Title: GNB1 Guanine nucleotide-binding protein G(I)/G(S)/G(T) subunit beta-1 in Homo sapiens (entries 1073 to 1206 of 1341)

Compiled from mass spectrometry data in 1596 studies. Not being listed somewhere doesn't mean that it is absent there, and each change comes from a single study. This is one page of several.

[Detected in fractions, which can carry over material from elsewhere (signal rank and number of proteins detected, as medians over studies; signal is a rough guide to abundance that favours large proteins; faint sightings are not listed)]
fibroblasts, organelles [no. 880 of 6700 (1 study)]
HEK293 cells, soluble fraction [no. 700 of 4200 (1 study)]
pancreatic stellate cells, culture medium [no. 500 of 2100 (1 study)]
naive pluripotent stem cells, chromatin [no. 830 of 5600 (1 study)]
SEM cells, cell surface [no. 540 of 2400 (1 study)]
16HBE14o- cells, microvesicles (Homo sapiens with Mycobacteroides abscessus) [no. 760 of 4500 (1 study)]
RPMI 8226 cells, cell surface [no. 610 of 2900 (2 studies, 580 to 650)]
PANC-1 cells, extracellular vesicles [no. 590 of 2500 (1 study)]
HEK293 cells, chromatin [no. 780 of 4500 (1 study)]
HEK293 cells, exported nanoparticle-condensate complexes [no. 590 of 2500 (1 study)]
16HBE14o- cells, microvesicles [no. 720 of 3800 (1 study)]
EBV B lymphoblastoid cells, cell surface [no. 620 of 2700 (1 study)]
AMO-1 cells, cell surface [no. 560 of 2200 (1 study)]
brain microvessels, microvessels [no. 480 of 1600 (1 study)]
P493-6 cells, membranes [no. 630 of 2700 (1 study)]
MDA-MB-468 cells, culture medium [no. 590 of 2400 (1 study)]
HEK293T cells, FUS droplets [no. 600 of 2400 (1 study)]
WI-26 fibroblasts, culture medium [no. 560 of 2000 (1 study)]
lung, soluble fraction [no. 620 of 2300 (1 study)]
BV-173 cells, cell surface [no. 670 of 2500 (1 study)]
K562 cells, lysosomes [no. 850 of 3700 (1 study)]
RPE1 cells, DNA-protein cross-links [no. 650 of 2200 (1 study)]
MDA-MB-231 cells, culture medium [no. 680 of 2300 (2 studies, 580 to 780)]
U2OS cells, microtubule-enriched residue [no. 760 of 2800 (1 study)]
pancreatic ductal adenocarcinoma cells, secretome [no. 820 of 3100 (1 study)]
fibroblasts, nucleus [no. 1300 of 6600 (1 study)]
fibroblasts, nucleus (Homo sapiens with Murine respirovirus) [no. 1300 of 6600 (1 study)]
HEK293T cells, microsomes [no. 1900 of 6400 (1 study)]

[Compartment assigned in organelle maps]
plasma membrane [U2OS cells, MRC-5 cells, HFFF2 cells, fibroblasts, HCC827 cells, NCI-H322 cells, U251 cells, liver, HEK293 cells, SGBS adipocytes, THP-1 cells, CFBE41o- cells, A549 cells]

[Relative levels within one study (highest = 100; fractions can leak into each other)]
fractions of HEK293 cells: plasma membrane 100, crude membranes 19, whole 3, cytosol 2
HCC1419 cells 100, MDA-MB-157 cells 81, BT-20 cells 77, MCF7 cells 74, down to T47D cells 48
cortical neurons 100, neural progenitor cells 51, induced pluripotent stem cells 26
induced pluripotent stem cells 100, HT-29 cells 77, RKO cells 53
REH cells cell surface 100, SUP-B15 cells cell surface 83, RS4;11 cells cell surface 61, TOM-1 cells cell surface 52, down to BEL-1 cells cell surface 21
ME-1 cells 100, MV4-11 cells 94, OCI-AML3 cells 92, SKM-1 cells 90, down to SET-2 cells 20
RPMI-7951 cells 100, A375 cells 89, G-361 cells 69, SK-MEL-3 cells 65, down to SK-MEL-1 cells 15
COG-LL-402h cells 100, MHH-CALL-4 cells 95, COG-LL-355h cells 95, TALL-104 cells 93, down to TANOUE cells 48
MCF7 cells extracellular vesicles 100, MDA-MB-453 cells extracellular vesicles 93, MDA-MB-231 cells extracellular vesicles 47, ZR-75 cells extracellular vesicles 43
AsPC-1 cells 100, Hs 766T cells 76, MIA PaCa-2 cells 46, PL45 cells 35
foreskin fibroblasts 100, embryonic stem cells 50, 2102Ep cells 46
spinal cord 100, subplate 94, cerebellar white matter 80, cerebral cortex 62, down to medial ganglionic eminence 31
HFE cells 100, NUGC cells 64, MKN cells 29
fractions of trophectoderm stem cells: extracellular vesicles 100, nanovesicles 8, whole 6
Jurkat cells 100, SK-N-AS cells 95, CAL-33 cells 67, HEK293T cells 45
pelvis 100, vertebra 54, skull 44
SNU-387 cells 100, Hep3B cells 61, HLE cells 53, HLF cells 46, down to PLC/PRF/5 cells 29
LPS141 cells 100, MCF7 cells 92, BLM cells 89, A431 cells 80, down to K562 cells 36
AsPC-1 cells 100, HPAC cells 96, Panc 10.05 cells 65, SW1990 cells 49, down to MIA PaCa-2 cells 27
GAMG cells 100, A549 cells 54, Jurkat cells 44, RKO cells 26, down to K562 cells 9
SNU-387 cells 100, Hep3B cells 61, HLE cells 53, PH5CH-LTm cells 51, down to PLC/PRF/5 cells 30
SH-SY5Y cells 100, NBL-S cells 90, NLF cells 31
GIN31 cells 100, GIN8 cells 70, astrocytes 59, GIN28 cells 41
SK-OV-3 cells 100, KURAMOCHI cells 88, NIH:OVCAR-3 cells 56, IGROV1 cells 49, down to A2780 cells 18
fractions of DiFi cells: extracellular vesicles 100, heavy extracellular vesicles 30
MOLM-16 cells 100, NOMO-1 cells 49, K562 cells 38

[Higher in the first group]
6 Gy irradiation (48 h) vs untreated, in PBRM1 knockout cells [human 1BR3-hTERT immortalized fibroblasts]: 1.3× (n=2)
osteogenic induction for 14 days vs growth medium (day 0), mock control cells [human ASC/TERT1 adipose-derived mesenchymal stem cells carrying an empty vector]: 1.5× (n=3)
alpha variant SARS-CoV-2 (3 days) vs not infected [human Calu-3 lung adenocarcinoma cells]: 1.8× (n=3)
ancestral SARS-CoV-2 (7 days) vs not infected [human Calu-3 lung adenocarcinoma cells]: 2× (n=3)
day 25 vs day 0 of differentiation [human cerebral organoids derived from stem cells]: 1.6× (n=4)
day 43 vs day 0 of differentiation [human cerebral organoids derived from stem cells]: 2× (n=4)
day 70 vs day 0 of differentiation [human cerebral organoids derived from stem cells]: 2.4× (n=4)
day 120 vs day 0 of differentiation [human cerebral organoids derived from stem cells]: 2.3× (n=4)
neurons vs neural progenitor cells [cortical neurons differentiated from human induced pluripotent stem cells vs neural progenitor cells differentiated from human induced pluripotent stem cells]: 1.9× (n=6)
cortical organoids (IDMA medium) vs undifferentiated iPSCs [10-week cortical organoids differentiated from human induced pluripotent stem cells vs human induced pluripotent stem cells (UCLiOO017-A-1 line)]: quantified only in IDMA organoid (n=3)
cortical organoids (BrainPhys medium) vs undifferentiated iPSCs [10-week cortical organoids differentiated from human induced pluripotent stem cells vs human induced pluripotent stem cells (UCLiOO017-A-1 line)]: quantified only in BrainPhys organoid (n=3)
14 days of differentiation (PBS) vs undifferentiated [human neural stem cells differentiated in culture for 14 days vs human neural stem cells in culture]: 3.9× (n=3)
60 days of differentiation vs undifferentiated stem cells [human neocortex-derived neuroepithelial stem cell cultures]: 2.1× (n=3)
90 days of differentiation vs undifferentiated stem cells [human neocortex-derived neuroepithelial stem cell cultures]: 1.8× (n=3)
120 days of differentiation vs undifferentiated stem cells [human neocortex-derived neuroepithelial stem cell cultures]: 1.9× (n=2)
Barrett's esophagus vs normal esophagus [esophageal biopsies from humans]: 2× (n=5)
YRDC knockdown vs control knockdown, both in high threonine medium [human GSC456 glioblastoma stem cells]: 1.4× (n=4)
gefitinib-resistant HCC827/GR vs parental HCC827 [human HCC827 lung adenocarcinoma cells]: 1.7× (n=3)
abasic-modified miR-34a vs negative control siRNA [human HEK293T cells]: 1.5× (n=5)
MG132 vs DMSO in complete medium [human HEK293T cells]: 1.9× (n=4)
MG132 vs DMSO in cysteine-free medium [human HEK293T cells]: 2.1× (n=4)
MLN4924 vs DMSO in cysteine-free medium [human HEK293T cells]: 1.6× (n=4)
high-dose deoxynivalenol vs DMSO vehicle [differentiated human HepaRG hepatocyte-like cells]: 1.6× (n=4)
day 7 vs day 0 of differentiation [human imBMEP-A immortalized bone marrow erythroid progenitor cells]: 1.9× (n=8)
serum starvation (0.01% FBS, 1 day) vs complete medium [proliferative early-passage human IMR90 lung fibroblasts]: 1.7× (n=3)
Ngn2-induced neurons (18 days) vs hiPSCs [human hiPSC-derived Ngn2-induced neurons vs human hiPSCs]: 6× (n=2)
day 1 vs day 0 of neuronal differentiation [H9 human embryonic stem cells differentiating into induced neurons by NGN2 induction]: 1.7× (n=2)
day 2 vs day 0 of neuronal differentiation [H9 human embryonic stem cells differentiating into induced neurons by NGN2 induction]: 2× (n=2)
day 4 vs day 0 of neuronal differentiation [H9 human embryonic stem cells differentiating into induced neurons by NGN2 induction]: 1.9× (n=2)
day 6 vs day 0 of neuronal differentiation [H9 human embryonic stem cells differentiating into induced neurons by NGN2 induction]: 1.7× (n=2); this study has 9 more such comparisons
9 days of differentiation vs undifferentiated iPSCs [human iPSC-derived NGN2-induced glial-free excitatory neurons (igNeurons) differentiated from iPSCs]: 6.3× (n=3)
day 15 vs day 9 of differentiation [human iPSC-derived NGN2-induced glial-free excitatory neurons (igNeurons) differentiated from iPSCs]: 1.6× (n=3)
day 40 neurons vs undifferentiated iPSCs [human iPSC-derived NGN2-induced glial-free excitatory neurons (igNeurons) differentiated from iPSCs]: 14× (n=3)
day 7 of neuronal induction vs undifferentiated iPSCs [human iPSC-derived cells carrying doxycycline-inducible NGN2, cultured feeder-free]: 3.1× (n=3)
day 14 of neuronal induction vs undifferentiated iPSCs [human iPSC-derived cells carrying doxycycline-inducible NGN2, cultured feeder-free]: 3.6× (n=3)
day 60 vs day 5 of maturation, wild type [human iPSC-derived cardiomyocytes]: 2× (n=3)
day 3 of neuronal differentiation vs undifferentiated iPSCs [human KOLF2.1J iPSCs differentiated into neurons in culture]: 1.5× (n=5)
day 7 of neuronal differentiation vs undifferentiated iPSCs [human KOLF2.1J iPSCs differentiated into neurons in culture]: 3.5× (n=5)
day 10 of neuronal differentiation vs undifferentiated iPSCs [human KOLF2.1J iPSCs differentiated into neurons in culture]: 3.5× (n=5)
day 14 of neuronal differentiation vs undifferentiated iPSCs [human KOLF2.1J iPSCs differentiated into neurons in culture]: 4.1× (n=5); this study has 2 more such comparisons
day 5 vs day 0 of doxycycline-induced NGN3 differentiation [human NGN3-inducible iPSC-derived neurons (NGN3m line) differentiated in culture]: 3.5× (n=3)
day 5 vs day 3 of doxycycline-induced NGN3 differentiation [human NGN3-inducible iPSC-derived neurons (NGN3m line) differentiated in culture]: 2.4× (n=3)
day 7 of differentiation vs day 0 iPSCs [human Ff-I01 iPSCs differentiated into hepatocyte-like cells in 2D culture]: 1.8× (n=3)
day 9 of differentiation vs day 0 iPSCs [human Ff-I01 iPSCs differentiated into hepatocyte-like cells in 2D culture]: 1.6× (n=3)
day 11 of differentiation vs day 0 iPSCs [human Ff-I01 iPSCs differentiated into hepatocyte-like cells in 2D culture]: 1.6× (n=3)
day 13 of differentiation vs day 0 iPSCs [human Ff-I01 iPSCs differentiated into hepatocyte-like cells in 2D culture]: 1.9× (n=3)
day 17 of differentiation vs day 0 iPSCs [human Ff-I01 iPSCs differentiated into hepatocyte-like cells in 2D culture]: 2.1× (n=2)
apical-out suspension culture vs Matrigel culture, both in differentiation medium for 6 days [human jejunal enteroids derived from adult stem cells]: 1.6× (n=4)
MYLIP knockdown vs non-targeting control [lysosomes isolated by Lyso-IP from human K562 CRISPRi cells (total lysosomal extract)]: 1.6× (n=3)
polyomavirus BK nephropathy vs stable graft function control [formalin-fixed paraffin-embedded kidney transplant biopsies from patients]: 5.7× (n=5, technical repeats)
differentiation day 3 (72 h) vs proliferating myoblasts (day -1) [immortalized human KM155C25 skeletal muscle satellite cells]: 1.3× (n=3)
differentiation day 4 (96 h) vs proliferating myoblasts (day -1) [immortalized human KM155C25 skeletal muscle satellite cells]: 1.4× (n=3)
severe alcohol-related hepatitis vs healthy liver [RIPA-soluble protein fraction of human liver tissue]: 1.9× (n=11)
alcohol-related cirrhosis vs healthy liver [RIPA-soluble protein fraction of human liver tissue]: 1.6× (n=11)
severe alcohol-related hepatitis vs healthy liver [RIPA-insoluble protein fraction of human liver tissue]: 2.1× (n=11)
severe alcohol-related hepatitis vs alcohol-related cirrhosis [RIPA-insoluble protein fraction of human liver tissue]: 1.7× (n=11)
day 15 of differentiation vs day 0, wild type [human LUHMES cells differentiated towards neurons in culture]: 4.5× (n=3)
STARD7 shRNA knockdown vs control shRNA [human MCF7 breast cancer cells]: 1.8× (n=3)
palbociclib (7 days) vs DMSO, in serum-containing medium [human MDA-MB-231 breast cancer cells]: 1.9× (n=2)
palbociclib (7 days) vs DMSO, serum-free medium for the last 24 h [human MDA-MB-231 breast cancer cells]: 1.6× (n=3)
palbociclib (7 days) vs DMSO [serum-free culture medium of human MDA-MB-231 breast cancer cells]: 1.9× (n=3)
differentiation time point 10 vs time point 1 [human iPSC-derived patterned motor neurons]: 2.8× (n=2)
neural progenitor cells vs pluripotent stem cells [neural progenitor cells differentiated from human induced pluripotent stem cells vs human induced pluripotent stem cells]: 2× (n=6)
3D neurosphere culture vs 2D monolayer culture [iPSC-derived neural stem cells from human donors]: 1.3× (n=5)
day 21 neural stem cells vs day 0 iPSCs [3D neural stem cell spheroids derived from human SBAD2 iPSCs by neural induction vs human SBAD2 induced pluripotent stem cells]: 2.1× (n=5)
5 uM brequinar (24 h) vs DMSO [human PaTu-8988T pancreatic cancer cells]: 1.3× (n=3)
blood frozen at -80 °C for 21 days vs fresh, extruded vesicles [erythrocyte membrane vesicles extruded from ghosts of human donor erythrocytes]: 4.2× (n=3)
day 3 vs day 0 of neuronal induction, 2D culture [human ReNcell neural stem cells differentiated into neurons]: 1.7× (n=2)
day 8 vs day 0 of neuronal induction, 2D culture [human ReNcell neural stem cells differentiated into neurons]: 2.5× (n=2)
day 18 vs day 0 of neuronal induction, 2D culture [human ReNcell neural stem cells differentiated into neurons]: 2.3× (n=2)
day 8 vs day 0 of neuronal induction, 3D culture [human ReNcell neural stem cells differentiated into neurons]: 1.7× (n=2)
day 18 vs day 0 of neuronal induction, 3D culture [human ReNcell neural stem cells differentiated into neurons]: 1.7× (n=2)
retinoic acid in 10% FBS for 6 days vs undifferentiated [human SH-SY5Y neuroblastoma cells]: 1.7× (n=3)
retinoic acid then retinoic acid plus TPA in 10% FBS for 6 days vs undifferentiated [human SH-SY5Y neuroblastoma cells]: 1.5× (n=3)
retinoic acid then retinoic acid plus TPA in 3% FBS for 6 days vs undifferentiated [human SH-SY5Y neuroblastoma cells]: 1.6× (n=3)
abrocitinib 4 weeks vs before treatment, lesional skin [skin tape strips from adults with moderate-to-severe atopic dermatitis, abrocitinib arm]: 2× (n=11)
oxaliplatin vs untreated, both with OGT knockdown [human SW620 colorectal cancer cells]: 2.1× (n=3)
TNF plus cycloheximide (4 h) vs before treatment [culture supernatant of human THP-1 cells]: 6.4× (n=4)
TNF plus cycloheximide (24 h) vs before treatment [culture supernatant of human THP-1 cells]: 4.4× (n=4)